# Bos taurus PGAM1 – Phosphoglycerate mutase 1 [Q3SZ62]

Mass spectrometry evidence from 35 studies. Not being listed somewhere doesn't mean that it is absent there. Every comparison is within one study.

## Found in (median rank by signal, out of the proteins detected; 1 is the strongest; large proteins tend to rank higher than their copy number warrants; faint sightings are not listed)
  submandibular gland [#24 of 3100 (1 study)]
  granulosa cells [#46 of 4100 (1 study)]
  soft palate epithelial cells (Bos taurus with Foot-and-mouth disease virus) [#48 of 2400 (1 study)]
  vitreous humor [#45 of 1200 (1 study)]
  anterior pituitary [#110 of 3800 (1 study)]
  endometrial epithelial cells [#82 of 1700 (1 study)]
  myoblasts [#140 of 4800 (1 study)]
  liver [#61 of 720 (1 study)]
  rumen wall [#55 of 560 (1 study)]
  corpus luteum [#100 of 1700 (1 study)]
  cerebral cortex [#86 of 1200 (1 study)]
  kidney [#190 of 5200 (1 study)]
  arcuate nucleus [#170 of 4300 (1 study)]
  MDBK cells [#150 of 3100 (1 study)]
  MDBK cells (Bos taurus with Caprine alphaherpesvirus 1) [#160 of 3100 (1 study)]
  milk somatic cells [#140 of 1500 (1 study)]
  testis [#240 of 4400 (1 study)]
  blastocyst [#210 of 2300 (1 study)]
  peripheral blood lymphocytes [#220 of 1900 (1 study)]
  oocytes [#130 of 700 (2 studies, 120 to 150)]
  rumen epithelium [#280 of 3000 (1 study)]
  foodcrust [#120 of 230 (1 study)]
  blood serum [#200 of 400 (1 study)]
  skeletal muscle [#520 of 940 (1 study)]
  embryo [#800 of 1700 (1 study)]
  4-6 cell embryo [#1100 of 1600 (1 study)]

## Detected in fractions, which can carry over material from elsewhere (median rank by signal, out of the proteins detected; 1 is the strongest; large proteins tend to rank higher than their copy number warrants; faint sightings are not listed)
  lens cortex, insoluble fraction [#69 of 1200 (1 study)]
  vitreous humor, extracellular vesicles [#68 of 970 (1 study)]
  BL20 cells, extracellular vesicles (Bos taurus with Theileria annulata) [#68 of 810 (1 study)]
  rod outer segments, membranes [#140 of 2900 (1 study)]
  lens cortex, soluble fraction [#82 of 710 (1 study)]
  retinal rod outer segment discs, soluble fraction [#42 of 140 (1 study)]
  articular cartilage, culture medium [#81 of 470 (1 study)]
  uterine fluid, extracellular vesicles [#390 of 2100 (1 study)]
  ovarian cortex, decellularized extracellular matrix [#410 of 1900 (1 study)]
  oviduct, decellularized extracellular matrix [#470 of 2500 (1 study)]
  ovarian medulla, decellularized extracellular matrix [#480 of 2200 (1 study)]
  heart, mitochondria [#640 of 3500 (1 study)]
  seminal plasma, extracellular vesicles [#480 of 1800 (1 study)]
  endometrium, decellularized extracellular matrix [#540 of 1900 (1 study)]

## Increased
  dexamethasone vs untreated — culture medium of knee articular cartilage explants from 1-2-week-old calves — 1.5× (n=3)
  heat inactivation after EV depletion vs no heat inactivation — small extracellular vesicles isolated by ultracentrifugation from foetal bovine serum — 2.6× (n=3)
  heat inactivation after EV depletion vs heat inactivation before EV depletion — small extracellular vesicles isolated by ultracentrifugation from foetal bovine serum — 1.4× (n=3)

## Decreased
  pokeweed mitogen (48 h) vs unstimulated, in BNP immune deviant cows — peripheral blood lymphocytes of cows whose calves had bovine neonatal pancytopenia (immune deviant phenotype) — 2.4× (n=2)

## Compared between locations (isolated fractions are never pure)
  outer cortex region 2 vs inner cortex — insoluble fraction of lens cortex fiber cells from bovine lenses — 2.1× lower (n=4)